## Arabidopsis thaliana psbD, Photosystem II D2 protein [P56761]

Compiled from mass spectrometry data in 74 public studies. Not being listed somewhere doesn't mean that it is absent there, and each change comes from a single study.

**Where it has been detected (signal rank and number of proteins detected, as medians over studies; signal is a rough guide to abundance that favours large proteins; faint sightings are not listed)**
- shoot; rank 24 of 4100 (6 studies, 9 to 400)
- whole plant; rank 43 of 4600 (5 studies, 18 to 950)
- leaf; rank 32 of 2600 (14 studies, middle half 16 to 60)
- rosette; rank 44 of 2700 (4 studies, 14 to 710)
- seedling; rank 90 of 3800 (18 studies, middle half 30 to 400)
- seedling (Arabidopsis thaliana with Actinacidiphila bryophytorum); rank 81 of 2400 (1 study)
- seedling (Arabidopsis thaliana with Actinacidiphila cocklensis); rank 83 of 2400 (1 study)
- leaf epidermis (Arabidopsis thaliana with Fusarium graminearum); rank 130 of 3600 (1 study)
- leaf epidermis; rank 170 of 3700 (1 study)
- mature pollen; rank 460 of 3700 (1 study)
- leaf trichomes; rank 350 of 940 (1 study)
- seed; rank 790 of 4400 (2 studies, 620 to 950)
- root; rank 960 of 5700 (4 studies, 200 to 1200)
- dry seed; rank 700 of 2800 (1 study)
- phyllosphere (Methylobacterium extorquens with Arabidopsis thaliana); rank 820 of 2200 (1 study)

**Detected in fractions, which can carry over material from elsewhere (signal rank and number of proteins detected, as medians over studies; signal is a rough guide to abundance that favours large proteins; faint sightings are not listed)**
- leaf, thylakoid BN-PAGE band 1; rank 1 of 460 (1 study)
- leaf, thylakoid membranes; rank 6 of 1100 (3 studies, 6 to 9)
- leaf, thylakoid BN-PAGE band 2; rank 4 of 440 (1 study)
- leaf, thylakoid BN-PAGE band 3; rank 4 of 380 (1 study)
- chloroplasts; rank 12 of 2000 (2 studies, 11 to 14)
- shoot, thylakoids; rank 31 of 2600 (1 study)
- inflorescence, nuclei-enriched extract; rank 51 of 3200 (1 study)
- leaf, chloroplasts; rank 37 of 1400 (1 study)
- thylakoid, grana; rank 20 of 240 (1 study)
- leaf, cell wall; rank 74 of 2300 (1 study)
- thylakoid, stroma lamellae; rank 42 of 410 (1 study)
- leaf, endogenous peptides; rank 33 of 210 (1 study)
- root, plasma membrane; rank 240 of 4800 (1 study)
- leaf, membranes; rank 170 of 2000 (2 studies, 65 to 280)
- leaf, Golgi apparatus; rank 110 of 730 (1 study)
- leaf nuclei, nuclear extract; rank 200 of 1600 (1 study)
- seed, polysomes; rank 710 of 5300 (1 study)
- seed, monosomes; rank 1600 of 5900 (1 study)

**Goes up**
- low light vs medium light growth, in chloroplasts isolated from Arabidopsis thaliana Col-0 plants: 2.3-fold (n=4)
- YFP-AFP2 overexpression vs dwa1 dwa2 double mutant, both in dwa1 dwa2 background, in dry seeds of Arabidopsis thaliana: 6.5-fold (n=3)
- 8 h white light vs 0 h (etiolated), in whole seedlings of Arabidopsis thaliana Col-0 grown 3 days in the dark: 1.7-fold (n=3)
- 12 h white light vs 0 h (etiolated), in whole seedlings of Arabidopsis thaliana Col-0 grown 3 days in the dark: 2.2-fold (n=3)
- 24 h white light vs 0 h (etiolated), in whole seedlings of Arabidopsis thaliana Col-0 grown 3 days in the dark: 6.7-fold (n=3)
- 48 h white light vs 0 h (etiolated), in whole seedlings of Arabidopsis thaliana Col-0 grown 3 days in the dark: 10-fold (n=3); this study has 2 more such comparisons
- light-grown vs dark-grown, in Arabidopsis thaliana cell suspension cultures: quantified only in light (n=4)

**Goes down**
- simultaneous copper and iron deficiency vs control, in rosette leaves of hydroponically grown Arabidopsis thaliana Col-0 plants: 3.5-fold (n=4)
- gun1-101 clpc1 double mutant (20 days) vs wild type (11 days), in seedlings of Arabidopsis thaliana Col-0: 5.1-fold (n=3)
- bpg2-2 mutant vs wild type, in 3-day-old Arabidopsis thaliana seedlings: 5.7-fold (n=3)
- heterozygous uS10c deletion vs wild type, in 3-day-old Arabidopsis thaliana seedlings: 1.8-fold (n=3)
- bpg2 mutant with heterozygous uS10c deletion vs wild type, in 3-day-old Arabidopsis thaliana seedlings: 19-fold (n=3)
- 150 mM NaCl for 2 days vs untreated, in Col-0, in seedlings of Arabidopsis thaliana Col-0: 2.5-fold (n=3)
- lincomycin vs untreated, in Col-0, in 6-day-old Arabidopsis thaliana Col-0 seedlings: quantified only in Col-0 control (n=3)
- var1-1 mutant vs wild type, under cold stress at 12 °C, in whole Arabidopsis thaliana plants: 54-fold (n=3)
- proUBQ10::sfGFP-MfnG (OMY-producing) vs wild type, in shoots of 14-day-old Arabidopsis thaliana seedlings grown on MS Gelzan plates: 2.1-fold (n=3)
- nitrogen starvation vs control with nitrogen, in Arabidopsis thaliana Col-0 plants: 1.5-fold (n=4)
- carbon starvation vs control with carbon, in atg5 knockout, in Arabidopsis thaliana plants: 3-fold (n=4)
- carbon starvation vs control with carbon, in atg7 knockout, in Arabidopsis thaliana plants: 3.3-fold (n=4)
- nitrogen starvation vs control with nitrogen, in atg7 knockout, in Arabidopsis thaliana plants: 1.9-fold (n=4)
- carbon starvation vs control with carbon, in atg8 nine-gene mutant, in Arabidopsis thaliana plants: 3.8-fold (n=4)

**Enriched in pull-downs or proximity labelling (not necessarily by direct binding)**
- SAG101-YFP pull-down vs YFP alone, in GFP-trap pull-downs from rosette leaves of Arabidopsis thaliana 6 h after Pf0-1 avrRps4 infiltration: 2.4-fold (n=4)
- RPT4a pull-down vs untagged Col-0 control, both without ATP, in affinity purifications from Arabidopsis thaliana seedlings: 2.9-fold (n=3)
- AtMC3-GFP pull-down vs wild-type (no GFP) pull-down, both well-watered, in anti-GFP pull-downs from 3-week-old Arabidopsis thaliana plants: 2.6-fold (n=4)
- AtMC3-GFP pull-down vs wild-type (no GFP) pull-down, both after water withdrawal for 5 days, in anti-GFP pull-downs from 3-week-old Arabidopsis thaliana plants: 4-fold (n=4)

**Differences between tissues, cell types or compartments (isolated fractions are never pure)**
- purified trichomes vs trichome-depleted leaf, in Arabidopsis thaliana: 11-fold lower (n=4)